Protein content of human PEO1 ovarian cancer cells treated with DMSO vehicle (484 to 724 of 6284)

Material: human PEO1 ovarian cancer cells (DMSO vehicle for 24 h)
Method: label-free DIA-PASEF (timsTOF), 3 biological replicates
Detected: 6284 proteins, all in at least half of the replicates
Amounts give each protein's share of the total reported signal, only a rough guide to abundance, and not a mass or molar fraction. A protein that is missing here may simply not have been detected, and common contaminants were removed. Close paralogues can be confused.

484. NHP2-like protein 1 (SNU13) | 0.037%
485. Cytochrome c oxidase subunit 6C (COX6C) | 0.037%
486. Golgi-resident adenosine 3',5'-bisphosphate 3'-phosphatase (BPNT2) | 0.037%
487. Pyruvate dehydrogenase E1 component subunit alpha, somatic form, mitochondrial (PDHA1) | 0.036%
488. Small ribosomal subunit protein eS25 (RPS25) | 0.036%
489. Translocation protein SEC62 (SEC62) | 0.036%
490. Protein DEK (DEK) | 0.036%
491. Lysosome-associated membrane glycoprotein 1 (LAMP1) | 0.036%
492. Protocadherin Fat 1 (FAT1) | 0.036%
493. Galectin-3-binding protein (LGALS3BP) | 0.036%
494. Guanine nucleotide-binding protein G(I)/G(S)/G(O) subunit gamma-12 (GNG12) | 0.036%
495. RNA-binding protein 39 (RBM39) | 0.036%
496. Large ribosomal subunit protein mL38 (MRPL38) | 0.036%
497. Peptidyl-prolyl cis-trans isomerase FKBP10 (FKBP10) | 0.036%
498. Galectin-3 (LGALS3) | 0.035%
499. Cytochrome b-c1 complex subunit 8 (UQCRQ) | 0.035%
500. Splicing factor U2AF 65 kDa subunit (U2AF2) | 0.035%
501. DNA topoisomerase 2-beta (TOP2B) | 0.035%
502. Scaffold attachment factor B1 (SAFB) | 0.035%
503. Annexin A7 (ANXA7) | 0.035%
504. Scaffold attachment factor B2 (SAFB2) | 0.035%
505. Methylcrotonoyl-CoA carboxylase beta chain, mitochondrial (MCCC2) | 0.035%
506. Electrogenic aspartate/glutamate antiporter SLC25A13, mitochondrial (SLC25A13) | 0.035%
507. Alpha-aminoadipic semialdehyde dehydrogenase (ALDH7A1) | 0.035%
508. Large ribosomal subunit protein eL24 (RPL24) | 0.035%
509. Protein RRP5 homolog (PDCD11) | 0.035%
510. DnaJ homolog subfamily A member 1 (DNAJA1) | 0.035%
511. Plectin (PLEC) | 0.035%
512. LRP chaperone MESD (MESD) | 0.035%
513. Apoptosis-inducing factor 1, mitochondrial (AIFM1) | 0.035%
514. U5 small nuclear ribonucleoprotein 200 kDa helicase (SNRNP200) | 0.035%
515. Electron transfer flavoprotein subunit beta (ETFB) | 0.035%
516. Epithelial cell adhesion molecule (EPCAM) | 0.034%
517. Ras-related protein Rab-5C (RAB5C) | 0.034%
518. Serine/threonine-protein kinase ATR (ATR) | 0.034%, seen in 2 of 3
519. Nucleoside diphosphate kinase B (NME2) | 0.034%
520. OCIA domain-containing protein 2 (OCIAD2) | 0.034%
521. Mitochondrial inner membrane m-AAA protease component AFG3L2 (AFG3L2) | 0.034%
522. KICSTOR complex protein SZT2 (SZT2) | 0.034%, seen in 2 of 3
523. Tyrosine--tRNA ligase, mitochondrial (YARS2) | 0.034%
524. RNA-binding protein 4 (RBM4) | 0.034%
525. Transmembrane emp24 domain-containing protein 7 (TMED7) | 0.034%
526. Chromodomain-helicase-DNA-binding protein 4 (CHD4) | 0.034%
527. Y-box-binding protein 3 (YBX3) | 0.034%
528. Mitochondrial-processing peptidase subunit alpha (PMPCA) | 0.034%
529. WD repeat-containing protein 1 (WDR1) | 0.034%
530. Syntaxin-4 (STX4) | 0.034%
531. Oxaloacetate tautomerase FAHD1, mitochondrial (FAHD1) | 0.034%
532. Interleukin enhancer-binding factor 2 (ILF2) | 0.034%
533. Bifunctional phosphoribosylaminoimidazole carboxylase/phosphoribosylaminoimidazole succinocarboxamide synthetase (PAICS) | 0.034%
534. Secretory carrier-associated membrane protein 2 (SCAMP2) | 0.034%
535. Small ribosomal subunit protein eS27 (RPS27) | 0.034%
536. ADP-ribosylation factor-like protein 6-interacting protein 1 (ARL6IP1) | 0.034%
537. Asparaginyl-tRNA synthetase (NARS2) | 0.034%
538. ATP synthase peripheral stalk subunit d, mitochondrial (ATP5PD) | 0.033%
539. 3-hydroxyacyl-CoA dehydrogenase type-2 (HSD17B10) | 0.033%
540. Small ribosomal subunit protein uS5 (RPS2) | 0.033%
541. Quinone oxidoreductase (CRYZ) | 0.033%
542. Mitochondrial-processing peptidase subunit beta (PMPCB) | 0.033%
543. Pre-mRNA-processing factor 40 homolog A (PRPF40A) | 0.033%
544. Metaxin-2 (MTX2) | 0.033%
545. Nesprin-1 (SYNE1) | 0.033%
546. Metaxin-1 (MTX1) | 0.033%
547. Eukaryotic initiation factor 4A-I (EIF4A1) | 0.033%
548. Protein disulfide-isomerase TMX3 (TMX3) | 0.033%
549. Splicing factor 3A subunit 1 (SF3A1) | 0.033%
550. NADH dehydrogenase [ubiquinone] 1 alpha subcomplex assembly factor 2 (NDUFAF2) | 0.033%
551. Thioredoxin domain-containing protein 12 (TXNDC12) | 0.033%
552. Probable ribosome biogenesis protein RLP24 (RSL24D1) | 0.033%
553. Testis-expressed protein 2 (TEX2) | 0.033%
554. Hydroxysteroid dehydrogenase-like protein 2 (HSDL2) | 0.033%
555. KRR1 small subunit processome component homolog (KRR1) | 0.033%
556. T-complex protein 1 subunit beta (CCT2) | 0.033%
557. Lipid scramblase CLPTM1L (CLPTM1L) | 0.033%
558. 116 kDa U5 small nuclear ribonucleoprotein component (EFTUD2) | 0.033%
559. DNA topoisomerase 1 (TOP1) | 0.033%
560. Copine-3 (CPNE3) | 0.033%
561. Isoleucine--tRNA ligase, mitochondrial (IARS2) | 0.033%
562. Lon protease homolog, mitochondrial (LONP1) | 0.033%
563. Dolichyl-diphosphooligosaccharide--protein glycosyltransferase subunit DAD1 (DAD1) | 0.033%
564. Lipoamide acyltransferase component of branched-chain alpha-keto acid dehydrogenase complex, mitochondrial (DBT) | 0.032%
565. Programmed cell death protein 6 (PDCD6) | 0.032%
566. Beta-actin-like protein 2 (ACTBL2) | 0.032%
567. Elongation factor 2 (EEF2) | 0.032%
568. Microtubule-associated protein 4 (MAP4) | 0.032%
569. Plasma membrane calcium-transporting ATPase 1 (ATP2B1) | 0.032%
570. Large ribosomal subunit protein uL5 (RPL11) | 0.032%
571. NADH dehydrogenase [ubiquinone] 1 subunit C2 (NDUFC2) | 0.032%
572. Desmoglein-2 (DSG2) | 0.032%
573. CTD small phosphatase-like protein 2 (CTDSPL2) | 0.032%
574. Procollagen galactosyltransferase 1 (COLGALT1) | 0.032%
575. Transmembrane protein 33 (TMEM33) | 0.032%
576. Kunitz-type protease inhibitor 2 (SPINT2) | 0.032%
577. Hepatoma-derived growth factor (HDGF) | 0.032%
578. Elongin-C (ELOC) | 0.032%
579. Putative RNA-binding protein Luc7-like 2 (LUC7L2) | 0.032%
580. Rho GDP-dissociation inhibitor 1 (ARHGDIA) | 0.032%
581. Neutral amino acid transporter B(0) (SLC1A5) | 0.032%
582. Nucleobindin-1 (NUCB1) | 0.032%
583. Alpha-2-macroglobulin receptor-associated protein (LRPAP1) | 0.032%
584. Stathmin (STMN1) | 0.032%
585. Mitochondrial import receptor subunit TOM22 homolog (TOMM22) | 0.031%
586. Coiled-coil domain-containing protein 86 (CCDC86) | 0.031%
587. Acyl carrier protein, mitochondrial (NDUFAB1) | 0.031%
588. Small nuclear ribonucleoprotein Sm D1 (SNRPD1) | 0.031%
589. Translocon-associated protein subunit alpha (SSR1) | 0.031%
590. Obscurin (OBSCN) | 0.031%
591. Cytochrome b5 (CYB5A) | 0.031%
592. Proteolipid protein 2 (PLP2) | 0.031%
593. Glycerol-3-phosphate dehydrogenase, mitochondrial (GPD2) | 0.031%
594. Medium-chain specific acyl-CoA dehydrogenase, mitochondrial (ACADM) | 0.031%
595. Platelet-activating factor acetylhydrolase IB subunit alpha2 (PAFAH1B2) | 0.031%
596. Heterogeneous nuclear ribonucleoprotein F (HNRNPF) | 0.031%
597. WD repeat-containing protein 46 (WDR46) | 0.031%
598. Small ribosomal subunit protein mS40 (MRPS18B) | 0.031%
599. Signal recognition particle receptor subunit beta (SRPRB) | 0.031%
600. Transgelin-2 (TAGLN2) | 0.031%
601. BLOC-2 complex member HPS3 (HPS3) | 0.031%, seen in 2 of 3
602. Chitobiosyldiphosphodolichol beta-mannosyltransferase (ALG1) | 0.031%
603. Far upstream element-binding protein 3 (FUBP3) | 0.031%
604. Choline/ethanolaminephosphotransferase 1 (CEPT1) | 0.031%
605. Elongation factor 1-gamma (EEF1G) | 0.031%
606. Junction plakoglobin (JUP) | 0.031%
607. Aconitate hydratase, mitochondrial (ACO2) | 0.031%
608. Dimethyladenosine transferase 2, mitochondrial (TFB2M) | 0.031%
609. Mitochondrial proton/calcium exchanger protein (LETM1) | 0.031%
610. Peptidyl-prolyl cis-trans isomerase FKBP8 (FKBP8) | 0.031%
611. Sorting and assembly machinery component 50 homolog (SAMM50) | 0.03%
612. Ras-related protein Rab-14 (RAB14) | 0.03%
613. Polyribonucleotide nucleotidyltransferase 1, mitochondrial (PNPT1) | 0.03%
614. Serine/threonine-protein phosphatase 2A 65 kDa regulatory subunit A alpha isoform (PPP2R1A) | 0.03%
615. 7-dehydrocholesterol reductase (DHCR7) | 0.03%
616. CD151 antigen (CD151) | 0.03%
617. Large ribosomal subunit protein eL34 (RPL34) | 0.03%
618. Essential MCU regulator, mitochondrial (SMDT1) | 0.03%
619. 14-3-3 protein theta (YWHAQ) | 0.03%
620. Ras-related protein Rab-10 (RAB10) | 0.03%
621. A-kinase anchor protein 12 (AKAP12) | 0.03%
622. Signal recognition particle 9 kDa protein (SRP9) | 0.03%
623. Integrin beta-4 (ITGB4) | 0.03%
624. Transcription and mRNA export factor ENY2 (ENY2) | 0.03%
625. E3 UFM1-protein ligase 1 (UFL1) | 0.03%
626. DnaJ homolog subfamily B member 11 (DNAJB11) | 0.03%
627. Paraspeckle component 1 (PSPC1) | 0.03%
628. Tropomyosin alpha-3 chain (TPM3) | 0.03%
629. Acyl-coenzyme A thioesterase 9, mitochondrial (ACOT9) | 0.03%
630. CD9 antigen (CD9) | 0.03%
631. Serine/arginine repetitive matrix protein 2 (SRRM2) | 0.03%
632. Mitochondrial 2-oxoglutarate/malate carrier protein (SLC25A11) | 0.03%
633. ATP-binding cassette sub-family F member 2 (ABCF2) | 0.03%
634. Adipocyte plasma membrane-associated protein (APMAP) | 0.03%
635. ATP-dependent RNA helicase DDX39A (DDX39A) | 0.029%
636. Glutamine amidotransferase-like class 1 domain-containing protein 3, mitochondrial (GATD3) | 0.029%
637. Double-stranded RNA-specific adenosine deaminase (ADAR) | 0.029%
638. Isovaleryl-CoA dehydrogenase, mitochondrial (IVD) | 0.029%
639. SAFB-like transcription modulator (SLTM) | 0.029%
640. Spectrin alpha chain, non-erythrocytic 1 (SPTAN1) | 0.029%
641. Na(+)/H(+) exchange regulatory cofactor NHE-RF1 (NHERF1) | 0.029%
642. Histone H1.0 (H1-0) | 0.029%
643. Cytochrome b-c1 complex subunit 6, mitochondrial (UQCRH) | 0.029%
644. Aldehyde dehydrogenase family 3 member A2 (ALDH3A2) | 0.029%
645. ADP-ribosylation factor-like protein 8B (ARL8B) | 0.029%
646. Peroxiredoxin-6 (PRDX6) | 0.029%
647. Cingulin (CGN) | 0.029%
648. H/ACA ribonucleoprotein complex subunit DKC1 (DKC1) | 0.029%
649. Coatomer subunit beta' (COPB2) | 0.029%
650. Poly(rC)-binding protein 2 (PCBP2) | 0.029%
651. Small ribosomal subunit protein uS11 (RPS14) | 0.029%
652. Calcium homeostasis endoplasmic reticulum protein (CHERP) | 0.029%
653. NADH dehydrogenase [ubiquinone] 1 beta subcomplex subunit 5, mitochondrial (NDUFB5) | 0.029%
654. Atlastin-3 (ATL3) | 0.029%
655. NADH-ubiquinone oxidoreductase 75 kDa subunit, mitochondrial (NDUFS1) | 0.029%
656. Cytochrome b-c1 complex subunit Rieske, mitochondrial (UQCRFS1) | 0.029%
657. Small ribosomal subunit protein eS10 (RPS10) | 0.029%
658. Ribosomal RNA processing protein 1 homolog A (RRP1) | 0.029%
659. Glucose-6-phosphate isomerase (GPI) | 0.029%
660. Very-long-chain (3R)-3-hydroxyacyl-CoA dehydratase 3 (HACD3) | 0.029%
661. Dihydrolipoyllysine-residue acetyltransferase component of pyruvate dehydrogenase complex, mitochondrial (DLAT) | 0.028%
662. Pyrroline-5-carboxylate reductase 2 (PYCR2) | 0.028%
663. NADH dehydrogenase [ubiquinone] 1 beta subcomplex subunit 10 (NDUFB10) | 0.028%
664. Chromobox protein homolog 5 (CBX5) | 0.028%
665. Probable thioesterase PNKD (PNKD) | 0.028%
666. U3 small nucleolar ribonucleoprotein protein MPP10 (MPHOSPH10) | 0.028%
667. Sterol O-acyltransferase 1 (SOAT1) | 0.028%
668. Small ribosomal subunit protein mS22 (MRPS22) | 0.028%
669. Endoplasmic reticulum-Golgi intermediate compartment protein 1 (ERGIC1) | 0.028%
670. Histone H3.1 (H3C1) | 0.028%
671. U3 small nucleolar RNA-associated protein 15 homolog (UTP15) | 0.028%
672. Protein SON (SON) | 0.028%
673. Desmoplakin (DSP) | 0.028%
674. Isocitrate dehydrogenase [NAD] subunit gamma, mitochondrial (IDH3G) | 0.028%
675. Spectrin beta chain, non-erythrocytic 1 (SPTBN1) | 0.028%
676. Nucleolar protein 11 (NOL11) | 0.028%
677. Vascular cell adhesion protein 1 (VCAM1) | 0.028%
678. Putative lipid scramblase CLPTM1 (CLPTM1) | 0.028%
679. Nucleolar protein 58 (NOP58) | 0.028%
680. Heterochromatin protein 1-binding protein 3 (HP1BP3) | 0.028%
681. 3-beta-hydroxysteroid-Delta(8),Delta(7)-isomerase (EBP) | 0.028%
682. Nucleolar protein 16 (NOP16) | 0.028%
683. Large ribosomal subunit protein uL10 (RPLP0) | 0.028%
684. Mitochondrial import receptor subunit TOM70 (TOMM70) | 0.027%
685. Calumenin (CALU) | 0.027%
686. Large ribosomal subunit protein mL41 (MRPL41) | 0.027%
687. ER membrane protein complex subunit 1 (EMC1) | 0.027%
688. Pumilio homolog 2 (PUM2) | 0.027%
689. Extended synaptotagmin-2 (ESYT2) | 0.027%
690. RuvB-like 1 (RUVBL1) | 0.027%
691. 3-ketoacyl-CoA thiolase, mitochondrial (ACAA2) | 0.027%
692. Ras-related protein Rab-21 (RAB21) | 0.027%
693. Large ribosomal subunit protein eL22 (RPL22) | 0.027%
694. GTP-binding protein 4 (GTPBP4) | 0.027%
695. Transmembrane 9 superfamily member 4 (TM9SF4) | 0.027%
696. ATP-dependent zinc metalloprotease YME1L1 (YME1L1) | 0.027%
697. Transcription factor AP-4 (TFAP4) | 0.027%
698. Alkyldihydroxyacetonephosphate synthase, peroxisomal (AGPS) | 0.027%
699. Small ribosomal subunit protein mS23 (MRPS23) | 0.027%
700. Pescadillo homolog (PES1) | 0.027%
701. Microsomal glutathione S-transferase 1 (MGST1) | 0.027%
702. Structural maintenance of chromosomes protein 1A (SMC1A) | 0.027%
703. Small ribosomal subunit protein RACK1 (RACK1) | 0.027%
704. DnaJ homolog subfamily A member 3, mitochondrial (DNAJA3) | 0.027%
705. Large ribosomal subunit protein mL37 (MRPL37) | 0.027%
706. Succinate dehydrogenase [ubiquinone] iron-sulfur subunit, mitochondrial (SDHB) | 0.027%
707. Cartilage-associated protein (CRTAP) | 0.027%
708. NADH dehydrogenase [ubiquinone] 1 alpha subcomplex subunit 2 (NDUFA2) | 0.027%
709. U3 small nucleolar RNA-associated protein 4 homolog (UTP4) | 0.027%
710. Histone deacetylase 2 (HDAC2) | 0.027%
711. ADP/ATP translocase 1 (SLC25A4) | 0.027%
712. Small ribosomal subunit protein eS28 (RPS28) | 0.027%
713. Nucleoprotein TPR (TPR) | 0.027%
714. BOS complex subunit NOMO1 (NOMO1) | 0.027%
715. Nuclear pore complex protein Nup155 (NUP155) | 0.027%
716. Splicing factor 3A subunit 3 (SF3A3) | 0.027%
717. Cleavage and polyadenylation specificity factor subunit 5 (NUDT21) | 0.026%
718. Glutathione S-transferase P (GSTP1) | 0.026%
719. Large ribosomal subunit protein mL46 (MRPL46) | 0.026%
720. Ras-related protein Rab-18 (RAB18) | 0.026%
721. RNA-binding protein 25 (RBM25) | 0.026%
722. Sequestosome-1 (SQSTM1) | 0.026%
723. Sec1 family domain-containing protein 2 (SCFD2) | 0.026%
724. RNA-binding protein 15 (RBM15) | 0.026%